9,10[9,10]carotenoid cleavage dioxygenase (CCD1) in Vitis vinifera [Q3T4H1]

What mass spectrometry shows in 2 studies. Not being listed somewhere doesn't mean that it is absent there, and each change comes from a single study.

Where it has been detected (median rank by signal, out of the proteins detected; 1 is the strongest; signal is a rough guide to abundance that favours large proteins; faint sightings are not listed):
- young leaf — #320 of 2400 (1 study)
- leaf (Vitis vinifera with Grapevine red blotch virus) — #360 of 3000 (1 study)
- young leaf (Vitis vinifera with Grapevine red blotch virus) — #350 of 2400 (1 study)
- leaf — #390 of 2900 (1 study)
- leaf petiole (Vitis vinifera with Grapevine red blotch virus) — #940 of 4000 (1 study)
- leaf petiole — #1000 of 3900 (1 study)
- berry skin — #580 of 940 (1 study)